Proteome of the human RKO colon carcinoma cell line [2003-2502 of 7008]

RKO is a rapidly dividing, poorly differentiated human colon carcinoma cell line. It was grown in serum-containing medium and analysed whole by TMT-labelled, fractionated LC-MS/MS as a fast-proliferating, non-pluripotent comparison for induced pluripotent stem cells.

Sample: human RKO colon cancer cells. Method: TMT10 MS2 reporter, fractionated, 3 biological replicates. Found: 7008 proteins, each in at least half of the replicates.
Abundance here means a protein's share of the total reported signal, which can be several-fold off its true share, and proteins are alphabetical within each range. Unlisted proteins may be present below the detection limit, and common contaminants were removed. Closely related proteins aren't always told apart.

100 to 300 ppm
  Angio-associated migratory cell protein (AAMP)
  Alpha-aminoadipic semialdehyde synthase, mitochondrial (AASS)
  Iron-sulfur clusters transporter ABCB7, mitochondrial (ABCB7)
  3-ketoacyl-CoA thiolase, mitochondrial (ACAA2)
  Complex I assembly factor ACAD9, mitochondrial (ACAD9)
  Peroxisomal acyl-coenzyme A oxidase 1 (ACOX1)
  Adipogenesis regulatory factor (ADIRF)
  ATPase family gene 2 protein homolog A (AFG2A)
  Ferroptosis suppressor protein 1 (AIFM2)
  AH receptor-interacting protein (AIP)
  Aldo-keto reductase family 1 member A1 (AKR1A1)
  Aldehyde dehydrogenase family 16 member A1 (ALDH16A1)
  Anaphase-promoting complex subunit 1 (ANAPC1)
  Annexin A4 (ANXA4)
  AP-2 complex subunit alpha-2 (AP2A2)
  Apolipoprotein L2 (APOL2)
  Amyloid-beta precursor protein (APP)
  ADP-ribosylation factor 1 (ARF1/ARF3)
  ADP-ribosylation factor 4 (ARF4)
  Brefeldin A-inhibited guanine nucleotide-exchange protein 3 (ARFGEF3)
  Rho guanine nucleotide exchange factor 18 (ARHGEF18)
  AT-rich interactive domain-containing protein 4B (ARID4B)
  E3 ubiquitin-protein ligase ARIH2 (ARIH2)
  ADP-ribosylation factor-like protein 2-binding protein (ARL2BP)
  Armadillo repeat-containing protein 6 (ARMC6)
  Armadillo repeat-containing X-linked protein 3 (ARMCX3)
  Actin-related protein 2/3 complex subunit 5 (ARPC5)
  Actin-related protein 2/3 complex subunit 5-like protein (ARPC5L)
  Beta-arrestin-2 (ARRB2)
  Set1/Ash2 histone methyltransferase complex subunit ASH2 (ASH2L)
  ATPase family AAA domain-containing protein 5 (ATAD5)
  Arginyl-tRNA--protein transferase 1 (ATE1)
  ATP synthase F(1) complex subunit delta, mitochondrial (ATP5F1D)
  ATPase inhibitor, mitochondrial (ATP5IF1)
  V-type proton ATPase subunit H (ATP6V1H)
  Lipid droplet-regulating VLDL assembly factor AUP1 (AUP1)
  Mitochondrial chaperone BCS1 (BCS1L)
  Baculoviral IAP repeat-containing protein 2 (BIRC2)
  Bridge-like lipid transfer protein family member 3A (BLTP3A)
  Bromodomain-containing protein 7 (BRD7)
  Bromodomain-containing protein 8 (BRD8)
  Ribosome biogenesis protein BRX1 homolog (BRIX1)
  Basigin (BSG)
  Bone marrow stromal antigen 2 (BST2)
  BTB/POZ domain-containing protein 2 (BTBD2)
  Mitotic checkpoint serine/threonine-protein kinase BUB1 (BUB1)
  BUD13 homolog (BUD13)
  Bystin (BYSL)
  Ashwin (C2orf49)
  Calcium/calmodulin-dependent protein kinase type II subunit gamma (CAMK2G)
  Calmodulin-regulated spectrin-associated protein 1 (CAMSAP1)
  F-actin-uncapping protein LRRC16A (CARMIL1)
  Carnosine N-methyltransferase (CARNMT1)
  Caskin-2 (CASKIN2)
  Caspase-2 (CASP2)
  Caspase-6 (CASP6)
  Catalase (CAT)
  Chromobox protein homolog 5 (CBX5)
  Coiled-coil domain-containing protein 50 (CCDC50)
  Thyroid transcription factor 1-associated protein 26 (CCDC59)
  Vacuolar fusion protein CCZ1 homolog (CCZ1/CCZ1B)
  CD2 antigen cytoplasmic tail-binding protein 2 (CD2BP2)
  CD63 antigen (CD63)
  Cell division cycle protein 27 homolog (CDC27)
  Hsp90 co-chaperone Cdc37-like 1 (CDC37L1)
  Serine/threonine-protein kinase MRCK alpha (CDC42BPA)
  Cyclin-dependent kinase 2 (CDK2)
  Chromodomain Y-like protein (CDYL)
  Centromere protein V (CENPV)
  Centrosomal protein of 192 kDa (CEP192)
  Centrosomal protein of 85 kDa (CEP85)
  Cilia- and flagella-associated protein 20 (CFAP20)
  Craniofacial development protein 1 (CFDP1)
  Cofilin-2 (CFL2)
  Serine/threonine-protein kinase Chk1 (CHEK1)
  Calcineurin B homologous protein 1 (CHP1)
  Chromatin target of PRMT1 protein (CHTOP)
  Cold-inducible RNA-binding protein (CIRBP)
  CLIP-associating protein 2 (CLASP2)
  Cap-specific mRNA (nucleoside-2'-O-)-methyltransferase 2 (CMTR2)
  Calponin-2 (CNN2)
  CCR4-NOT transcription complex subunit 9 (CNOT9)
  Cytochrome c oxidase assembly factor 6 homolog (COA6)
  Conserved oligomeric Golgi complex subunit 2 (COG2)
  Conserved oligomeric Golgi complex subunit 3 (COG3)
  Coilin (COIL)
  COMM domain-containing protein 4 (COMMD4)
  COMM domain-containing protein 7 (COMMD7)
  Coatomer subunit epsilon (COPE)
  COP9 signalosome complex subunit 7a (COPS7A)
  Cytochrome c oxidase subunit 6B1 (COX6B1)
  Carboxypeptidase D (CPD)
  Copine-1 (CPNE1)
  Serine/threonine-protein phosphatase CPPED1 (CPPED1)
  Cleavage and polyadenylation specificity factor subunit 7 (CPSF7)
  EF-hand calcium-binding domain-containing protein 4B (CRACR2A)
  Crk-like protein (CRKL)
  Cathepsin B (CTSB)
  Cathepsin D (CTSD)
  Pre-mRNA-splicing factor CWC25 homolog (CWC25)
  Spliceosome-associated protein CWC27 homolog (CWC27)
  Small ribosomal subunit protein mS29 (DAP3)
  Lariat debranching enzyme (DBR1)
  Deoxycytidine kinase (DCK)
  Dynactin subunit 3 (DCTN3)
  dCTP pyrophosphatase 1 (DCTPP1)
  DCN1-like protein 5 (DCUN1D5)
  DDRGK domain-containing protein 1 (DDRGK1)
  ATP-dependent DNA helicase DDX31 (DDX31)
  Probable ATP-dependent RNA helicase DDX56 (DDX56)
  Diacylglycerol kinase alpha (DGKA)
  Dihydroorotate dehydrogenase (quinone), mitochondrial (DHODH)
  Dehydrogenase/reductase SDR family member 7 (DHRS7)
  Putative ATP-dependent RNA helicase DHX57 (DHX57)
  Endoribonuclease Dicer (DICER1)
  Dimethyladenosine transferase (DIMT1)
  Rho GTPase-activating protein 7 (DLC1)
  Disks large homolog 1 (DLG1)
  DnaJ homolog subfamily A member 3, mitochondrial (DNAJA3)
  DnaJ homolog subfamily A member 4 (DNAJA4)
  DnaJ homolog subfamily B member 6 (DNAJB6)
  DnaJ homolog subfamily C member 11 (DNAJC11)
  Dr1-associated corepressor (DRAP1)
  Denticleless protein homolog (DTL)
  tRNA-dihydrouridine(20) synthase [NAD(P)+]-like (DUS2)
  Protein ecdysoneless homolog (ECD)
  Enoyl-CoA delta isomerase 2 (ECI2)
  Protein ECT2 (ECT2)
  Enhancer of mRNA-decapping protein 3 (EDC3)
  Eukaryotic translation elongation factor 1 epsilon-1 (EEF1E1)
  Epidermal growth factor receptor (EGFR)
  Eukaryotic translation initiation factor 1 (EIF1)
  eIF-2-alpha kinase GCN2 (EIF2AK4)
  Translation initiation factor eIF2B subunit gamma (EIF2B3)
  Eukaryotic translation initiation factor 4E (EIF4E)
  Eukaryotic translation initiation factor 6 (EIF6)
  Elongin-C (ELOC)
  Ribosomal RNA small subunit methyltransferase NEP1 (EMG1)
  E1A-binding protein p400 (EP400)
  Ephrin type-B receptor 4 (EPHB4)
  Endoplasmic reticulum aminopeptidase 1 (ERAP1)
  Separin (ESPL1)
  Epithelial splicing regulatory protein 2 (ESRP2)
  RNA-binding protein EWS (EWSR1)
  Exocyst complex component 3 (EXOC3)
  Exostosin-2 (EXT2)
  Histone-lysine N-methyltransferase EZH2 (EZH2)
  Protein FAM50A (FAM50A)
  Phenylalanine--tRNA ligase alpha subunit (FARSA)
  F-box only protein 30 (FBXO30)
  Farnesyl pyrophosphate synthase (FDPS)
  NADPH:adrenodoxin oxidoreductase, mitochondrial (FDXR)
  Peptidyl-prolyl cis-trans isomerase FKBP8 (FKBP8)
  Formin-like protein 2 (FMNL2)
  Protein FRA10AC1 (FRA10AC1)
  FERM domain-containing protein 4A (FRMD4A)
  Plasma alpha-L-fucosidase (FUCA2)
  RNA-binding protein FUS (FUS)
  UAP56-interacting factor (FYTTD1)
  Frizzled-6 (FZD6)
  Glutamate--cysteine ligase catalytic subunit (GCLC)
  Growth hormone-inducible transmembrane protein (GHITM)
  DNA replication complex GINS protein PSF3 (GINS3)
  PDZ domain-containing protein GIPC1 (GIPC1)
  ARF GTPase-activating protein GIT1 (GIT1)
  ARF GTPase-activating protein GIT2 (GIT2)
  GMP reductase 2 (GMPR2)
  Guanine nucleotide-binding protein subunit alpha-11 (GNA11)
  Guanine nucleotide-binding protein-like 3-like protein (GNL3L)
  Glucosamine-6-phosphate deaminase 1 (GNPDA1)
  Protein GOLM2 (GOLM2)
  Golgi-associated PDZ and coiled-coil motif-containing protein (GOPC)
  Golgi reassembly-stacking protein 2 (GORASP2)
  Aspartate aminotransferase, cytoplasmic (GOT1)
  Glycerol-3-phosphate dehydrogenase 1-like protein (GPD1L)
  Glutamate-rich WD repeat-containing protein 1 (GRWD1)
  Glycogen synthase kinase-3 beta (GSK3B)
  Glutathione S-transferase Mu 2 (GSTM2)
  Glutathione S-transferase Mu 3 (GSTM3)
  Transcription initiation factor IIE subunit beta (GTF2E2)
  HAUS augmin-like complex subunit 3 (HAUS3)
  HAUS augmin-like complex subunit 5 (HAUS5)
  Hepatoma-derived growth factor-related protein 2 (HDGFL2)
  Heme-binding protein 1 (HEBP1)
  Probable helicase with zinc finger domain (HELZ)
  Protein HEXIM1 (HEXIM1)
  Hepatocyte growth factor (HGF)
  Protein HGH1 homolog (HGH1)
  Biotin--protein ligase (HLCS)
  Abasic site processing protein HMCES (HMCES)
  Hydroxymethylglutaryl-CoA lyase, mitochondrial (HMGCL)
  Heterogeneous nuclear ribonucleoprotein A0 (HNRNPA0)
  Heterogeneous nuclear ribonucleoprotein H2 (HNRNPH2)
  Homer protein homolog 3 (HOMER3)
  Huntingtin-interacting protein K (HYPK)
  Interferon-induced protein with tetratricopeptide repeats 5 (IFIT5)
  NF-kappa-B essential modulator (IKBKG)
  Chromatin-remodeling ATPase INO80 (INO80)
  Phosphatidylinositide phosphatase SAC2 (INPP5F)
  Phosphatidylinositol 3,4,5-trisphosphate 5-phosphatase 2 (INPPL1)
  Probable E3 ubiquitin-protein ligase IRF2BPL (IRF2BPL)
  Integrin alpha-V (ITGAV)
  Integrin beta-5 (ITGB5)
  Isovaleryl-CoA dehydrogenase, mitochondrial (IVD)
  Transcription factor Jun (JUN)
  Lysine-specific histone demethylase 1A (KDM1A)
  Kinesin-like protein KIF22 (KIF22)
  Importin subunit alpha-5 (KPNA1)
  Importin subunit alpha-4 (KPNA3)
  Protein KRI1 homolog (KRI1)
  Krev interaction trapped protein 1 (KRIT1)
  Endoribonuclease LACTB2 (LACTB2)
  Leucine--tRNA ligase, mitochondrial (LARS2)
  Inner nuclear membrane protein Man1 (LEMD3)
  LIM and senescent cell antigen-like-containing domain protein 1 (LIMS1)
  Vesicular integral-membrane protein VIP36 (LMAN2)
  Lon protease homolog 2, peroxisomal (LONP2)
  Volume-regulated anion channel subunit LRRC8C (LRRC8C)
  Leucine-rich repeat and WD repeat-containing protein 1 (LRWD1)
  Protein LSM12 (LSM12)
  U6 snRNA-associated Sm-like protein LSm2 (LSM2)
  Acyl-protein thioesterase 2 (LYPLA2)
  Protein LZIC (LZIC)
  Dolichyl-diphosphooligosaccharide--protein glycosyltransferase subunit MAGT1 (MAGT1)
  Dual specificity mitogen-activated protein kinase kinase 1 (MAP2K1)
  Mitogen-activated protein kinase kinase kinase 20 (MAP3K20)
  Mitogen-activated protein kinase 14 (MAPK14)
  Mitogen-activated protein kinase 3 (MAPK3)
  MAP kinase-activated protein kinase 3 (MAPKAPK3)
  Methionine adenosyltransferase 2 subunit beta (MAT2B)
  Germinal-center associated nuclear protein (MCM3AP)
  Mediator of RNA polymerase II transcription subunit 8 (MED8)
  Methionine aminopeptidase 1 (METAP1)
  N(6)-adenosine-methyltransferase non-catalytic subunit METTL14 (METTL14)
  tRNA N(3)-cytidine methyltransferase METTL8, mitochondrial (METTL8)
  Mitofusin-2 (MFN2)
  MAX gene-associated protein (MGA)
  Calcium uptake protein 1, mitochondrial (MICU1)
  Protein Mis18-alpha (MIS18A)
  3-mercaptopyruvate sulfurtransferase (MPST)
  Double-strand break repair protein MRE11 (MRE11)
  Large ribosomal subunit protein bL19m (MRPL19)
  Large ribosomal subunit protein uL24m (MRPL24)
  Large ribosomal subunit protein mL45 (MRPL45)
  Large ribosomal subunit protein mL46 (MRPL46)
  Small ribosomal subunit protein mS31 (MRPS31)
  Small ribosomal subunit protein mS35 (MRPS35)
  RNA-binding protein Musashi homolog 1 (MSI1)
  Mitochondrial peptide methionine sulfoxide reductase (MSRA)
  c-Myc-binding protein (MYCBP)
  Unconventional myosin-X (MYO10)
  Nascent polypeptide-associated complex subunit alpha (NACA)
  Nucleus accumbens-associated protein 1 (NACC1)
  Condensin-2 complex subunit G2 (NCAPG2)
  Condensin-2 complex subunit H2 (NCAPH2)
  Nuclear cap-binding protein subunit 2 (NCBP2)
  Nuclear receptor coactivator 2 (NCOA2)
  Neuronal calcium sensor 1 (NCS1)
  Cytochrome c oxidase subunit NDUFA4 (NDUFA4)
  NADH dehydrogenase [ubiquinone] 1 alpha subcomplex subunit 8 (NDUFA8)
  NADH dehydrogenase [ubiquinone] iron-sulfur protein 4, mitochondrial (NDUFS4)
  NADH dehydrogenase [ubiquinone] flavoprotein 2, mitochondrial (NDUFV2)
  Nectin-2 (NECTIN2)
  E3 ubiquitin-protein ligase NEDD4-like (NEDD4L)
  Nucleolus and neural progenitor protein (NEPRO)
  Merlin (NF2)
  Nuclear factor of activated T-cells 5 (NFAT5)
  Nuclear factor 1 C-type (NFIC)
  NIF3-like protein 1 (NIF3L1)
  Nischarin (NISCH)
  Omega-amidase NIT2 (NIT2)
  NK-tumor recognition protein (NKTR)
  Notchless protein homolog 1 (NLE1)
  RNA-binding protein NOB1 (NOB1)
  Polynucleotide 5'-hydroxyl-kinase NOL9 (NOL9)
  Neurogenic locus notch homolog protein 2 (NOTCH2)
  Nardilysin (NRDC)
  Histone-lysine N-methyltransferase NSD2 (NSD2)
  Sterol-4-alpha-carboxylate 3-dehydrogenase, decarboxylating (NSDHL)
  Cytosolic 5'-nucleotidase 3A (NT5C3A)
  Nucleobindin-2 (NUCB2)
  Cleavage and polyadenylation specificity factor subunit 5 (NUDT21)
  ADP-ribose pyrophosphatase, mitochondrial (NUDT9)
  Nucleoporin Nup37 (NUP37)
  Nucleoporin p58/p45 (NUP58)
  Opioid growth factor receptor (OGFR)
  Origin recognition complex subunit 3 (ORC3)
  Origin recognition complex subunit 5 (ORC5)
  Origin recognition complex subunit 6 (ORC6)
  Deubiquitinase OTUD6B (OTUD6B)
  OTU domain-containing protein 7B (OTUD7B)
  Oxidation resistance protein 1 (OXR1)
  Serine/threonine-protein kinase OSR1 (OXSR1)
  Prolyl 3-hydroxylase 3 (P3H3)
  Protein kinase C and casein kinase substrate in neurons protein 3 (PACSIN3)
  Polyadenylate-binding protein-interacting protein 1 (PAIP1)
  Protein mono-ADP-ribosyltransferase PARP4 (PARP4)
  Protein PAT1 homolog 1 (PATL1)
  Protein PAXX (PAXX)
  Phosphoenolpyruvate carboxykinase [GTP], mitochondrial (PCK2)
  Choline-phosphate cytidylyltransferase A (PCYT1A)
  Programmed cell death protein 10 (PDCD10)
  Pyridoxal-dependent decarboxylase domain-containing protein 1 (PDXDC1)
  Prefoldin subunit 5 (PFDN5)
  Glycerol-3-phosphate phosphatase (PGP)
  Progesterone-induced-blocking factor 1 (PIBF1)
  Phosphatidylinositol-binding clathrin assembly protein (PICALM)
  Phosphoinositide 3-kinase regulatory subunit 4 (PIK3R4)
  Peptidyl-prolyl cis-trans isomerase NIMA-interacting 1 (PIN1)
  Phosphatidylinositol 5-phosphate 4-kinase type-2 beta (PIP4K2B)
  Plakophilin-2 (PKP2)
  Pleckstrin homology domain-containing family A member 5 (PLEKHA5)
  Pleckstrin homology domain-containing family O member 2 (PLEKHO2)
  Protein PML (PML)
  Bifunctional polynucleotide phosphatase/kinase (PNKP)
  Polymerase delta-interacting protein 2 (POLDIP2)
  DNA-directed RNA polymerases I, II, and III subunit RPABC3 (POLR2H)
  DNA-directed RNA polymerase III subunit RPC1 (POLR3A)
  Phosphopantothenate--cysteine ligase (PPCS)
  Protein phosphatase 1 regulatory subunit 7 (PPP1R7)
  Neurabin-1 (PPP1R9A)
  Serine/threonine-protein phosphatase 4 regulatory subunit 1 (PPP4R1)
  Serine/threonine-protein phosphatase 4 regulatory subunit 2 (PPP4R2)
  Protein regulator of cytokinesis 1 (PRC1)
  Prolyl endopeptidase-like (PREPL)
  Interferon-inducible double-stranded RNA-dependent protein kinase activator A (PRKRA)
  Mitochondrial ribonuclease P catalytic subunit (PRORP)
  Proteasome subunit beta type-3 (PSMB3)
  Proteasome subunit beta type-6 (PSMB6)
  26S proteasome non-ATPase regulatory subunit 14 (PSMD14)
  26S proteasome non-ATPase regulatory subunit 7 (PSMD7)
  Proteasome assembly chaperone 1 (PSMG1)
  Pyrroline-5-carboxylate reductase 1, mitochondrial (PYCR1)
  Ras-related protein Rab-10 (RAB10)
  Ras-related protein Rab-21 (RAB21)
  Ras-related protein Rab-8A (RAB8A)
  Geranylgeranyl transferase type-2 subunit beta (RABGGTB)
  Rap1 GTPase-GDP dissociation stimulator 1 (RAP1GDS1)
  Rap guanine nucleotide exchange factor 6 (RAPGEF6)
  Ras GTPase-activating protein 1 (RASA1)
  Ras GTPase-activating protein 3 (RASA3)
  Splicing factor 45 (RBM17)
  RNA-binding protein 3 (RBM3)
  RNA-binding protein 5 (RBM5)
  RING finger and CHY zinc finger domain-containing protein 1 (RCHY1)
  Replication factor C subunit 2 (RFC2)
  Chaperone Ric-8A (RIC8A)
  Rapamycin-insensitive companion of mTOR (RICTOR)
  2-iminobutanoate/2-iminopropanoate deaminase (RIDA)
  Serine/threonine-protein kinase RIO1 (RIOK1)
  Receptor-interacting serine/threonine-protein kinase 2 (RIPK2)
  Regulator of microtubule dynamics protein 1 (RMDN1)
  Ribonuclease H2 subunit B (RNASEH2B)
  Ribosome production factor 2 homolog (RPF2)
  Large ribosomal subunit protein eL19 (RPL19)
  Ribosomal protein eL22-like (RPL22L1)
  Large ribosomal subunit protein eL27 (RPL27)
  Large ribosomal subunit protein eL37 (RPL37)
  Small ribosomal subunit protein uS11 (RPS14)
  Small ribosomal subunit protein uS8 (RPS15A)
  Small ribosomal subunit protein eS17 (RPS17)
  Small ribosomal subunit protein uS10 (RPS20)
  Small ribosomal subunit protein eS24 (RPS24)
  Ras-related GTP-binding protein C (RRAGC)
  Lysine-specific demethylase RSBN1L (RSBN1L)
  RNA 3'-terminal phosphate cyclase (RTCA)
  Protein S100-A10 (S100A10)
  Protein S100-A16 (S100A16)
  Suppressor APC domain-containing protein 2 (SAPCD2)
  DNA-binding protein SATB1 (SATB1)
  Splicing factor, arginine/serine-rich 19 (SCAF1)
  Lysosome membrane protein 2 (SCARB2)
  Signal peptidase complex catalytic subunit SEC11C (SEC11C)
  Vesicle-trafficking protein SEC22b (SEC22B)
  Protein transport protein Sec23A (SEC23A)
  Protein transport protein Sec24B (SEC24B)
  Translocation protein SEC62 (SEC62)
  Protein sel-1 homolog 1 (SEL1L)
  Leukocyte elastase inhibitor (SERPINB1)
  Splicing factor 3B subunit 6 (SF3B6)
  SH3 domain-binding protein 5-like (SH3BP5L)
  Endophilin-B1 (SH3GLB1)
  Nucleotide exchange factor SIL1 (SIL1)
  NAD-dependent protein deacetylase sirtuin-1 (SIRT1)
  Spindle and kinetochore-associated protein 3 (SKA3)
  Zinc transporter SLC39A7 (SLC39A7)
  SRA stem-loop-interacting RNA-binding protein, mitochondrial (SLIRP)
  SWI/SNF-related matrix-associated actin-dependent regulator of chromatin subfamily A member 2 (SMARCA2)
  SWI/SNF-related matrix-associated actin-dependent regulator of chromatin subfamily D member 1 (SMARCD1)
  Structural maintenance of chromosomes protein 5 (SMC5)
  Nonsense-mediated mRNA decay factor SMG7 (SMG7)
  N-lysine methyltransferase SMYD2 (SMYD2)
  Beta-2-syntrophin (SNTB2)
  Sorting nexin-12 (SNX12)
  Sorting nexin-3 (SNX3)
  Sorting nexin-9 (SNX9)
  Sterol O-acyltransferase 1 (SOAT1)
  Superoxide dismutase [Mn], mitochondrial (SOD2)
  Sorbitol dehydrogenase (SORD)
  Son of sevenless homolog 1 (SOS1)
  Ankyrin repeat domain-containing protein SOWAHC (SOWAHC)
  Spermatogenesis-associated serine-rich protein 2 (SPATS2)
  Cytospin-B (SPECC1)
  Mitochondrial inner membrane m-AAA protease component paraplegin (SPG7)
  28S rRNA (uridine-N(3))-methyltransferase (SPOUT1)
  Sepiapterin reductase (SPR)
  Protein SPT2 homolog (SPTY2D1)
  Sulfide:quinone oxidoreductase, mitochondrial (SQOR)
  Splicing regulatory glutamine/lysine-rich protein 1 (SREK1)
  SLIT-ROBO Rho GTPase-activating protein 2 (SRGAP2/SRGAP2B)
  Sorcin (SRI)
  Spermidine synthase (SRM)
  Single-stranded DNA-binding protein, mitochondrial (SSBP1)
  Microtubule nucleation factor SSNA1 (SSNA1)
  Translocon-associated protein subunit gamma (SSR3)
  Signal transducing adapter molecule 1 (STAM)
  Striatin (STRN)
  Syntaxin-12 (STX12)
  Syntaxin-17 (STX17)
  Syntaxin-18 (STX18)
  SURP and G-patch domain-containing protein 1 (SUGP1)
  Transcriptional adapter 3 (TADA3)
  Deoxyribonuclease TATDN1 (TATDN1)
  TBC1 domain family member 9B (TBC1D9B)
  Tubulin-specific chaperone C (TBCC)
  TRPM8 channel-associated factor 1 (TCAF1)
  Transcription elongation factor A protein-like 4 (TCEAL4)
  Terminal nucleotidyltransferase 4B (TENT4B)
  Telomeric repeat-binding factor 2 (TERF2)
  Protein TFG (TFG)
  Protein THEM6 (THEM6)
  Threonine synthase-like 1 (THNSL1)
  Talin-2 (TLN2)
  Voltage-gated monoatomic cation channel TMEM109 (TMEM109)
  Tropomodulin-3 (TMOD3)
  Transportin-2 (TNPO2)
  Mitochondrial import receptor subunit TOM40 homolog (TOMM40)
  Tonsoku-like protein (TONSL)
  DNA topoisomerase 2-binding protein 1 (TOPBP1)
  Apoptosis-stimulating of p53 protein 2 (TP53BP2)
  EKC/KEOPS complex subunit TP53RK (TP53RK)
  Tumor protein D52 (TPD52)
  Tropomyosin 1 (TPM1)
  E3 ubiquitin-protein ligase TRIM56 (TRIM56)
  tRNA (guanine(37)-N(1))-methyltransferase (TRMT5)
  Pseudouridylate synthase TRUB1 (TRUB1)
  Tuberin (TSC2)
  Tumor susceptibility gene 101 protein (TSG101)
  Translin (TSN)
  Translocator protein (TSPO)
  Tetratricopeptide repeat protein 33 (TTC33)
  Tetratricopeptide repeat protein 39C (TTC39C)
  TELO2-interacting protein 1 homolog (TTI1)
  Tubulin--tyrosine ligase-like protein 12 (TTLL12)
  Gamma-tubulin complex component 3 (TUBGCP3)
  Terminal uridylyltransferase 4 (TUT4)
  Thioredoxin domain-containing protein 17 (TXNDC17)
  Thioredoxin reductase 2, mitochondrial (TXNRD2)
  tRNA wybutosine-synthesizing protein 5 (TYW5)
  Ubiquitin-ribosomal protein eL40 fusion protein (UBA52)
  Ubiquitin-conjugating enzyme E2 variant 1 (UBE2V1)
  Ubiquitin-conjugating enzyme E2 Z (UBE2Z)
  Ubiquitin domain-containing protein UBFD1 (UBFD1)
  Ubiquitin-like domain-containing CTD phosphatase 1 (UBLCP1)
  UBX domain-containing protein 1 (UBXN1)
  UBX domain-containing protein 7 (UBXN7)
  Ubiquitin carboxyl-terminal hydrolase isozyme L3 (UCHL3)
  Uridine-cytidine kinase 2 (UCK2)
  2-hydroxyacylsphingosine 1-beta-galactosyltransferase (UGT8)
  BRCA1-A complex subunit RAP80 (UIMC1)
  Regulator of nonsense transcripts 3B (UPF3B)
  Cytochrome b-c1 complex subunit Rieske, mitochondrial (UQCRFS1/UQCRFS1P1)
  Ubiquitin carboxyl-terminal hydrolase 1 (USP1)
  Ubiquitin carboxyl-terminal hydrolase 3 (USP3)
  Ubiquitin carboxyl-terminal hydrolase 34 (USP34)
  rRNA-processing protein UTP23 homolog (UTP23)
  U3 small nucleolar RNA-associated protein 25 homolog (UTP25)
  Vacuolar protein sorting-associated protein 18 homolog (VPS18)
  Vacuolar protein sorting-associated protein 29 (VPS29)
  Vacuolar protein sorting-associated protein 52 homolog (VPS52)
  Vacuolar protein sorting-associated protein 53 homolog (VPS53)
  Actin-binding protein WASF2 (WASF2)
  WD repeat-containing protein 11 (WDR11)
  WD repeat-containing protein 26 (WDR26)
  WD repeat-containing protein 75 (WDR75)
  WD repeat-containing protein 82 (WDR82)
  Protein Wiz (WIZ)
  Serine/threonine-protein kinase WNK2 (WNK2)
  ATPase WRNIP1 (WRNIP1)
  E3 ubiquitin-protein ligase XIAP (XIAP)
  DNA repair protein XRCC4 (XRCC4)
  YTH domain-containing protein 1 (YTHDC1)
  3'-5' RNA helicase YTHDC2 (YTHDC2)
  Zinc finger CCCH domain-containing protein 8 (ZC3H8)
  Zinc finger MYM-type protein 2 (ZMYM2)
  Zinc finger protein 280C (ZNF280C)
  DBIRD complex subunit ZNF326 (ZNF326)
  Zinc finger protein 544 (ZNF544)
  Zinc finger protein 609 (ZNF609)
  Zinc finger Ran-binding domain-containing protein 2 (ZRANB2)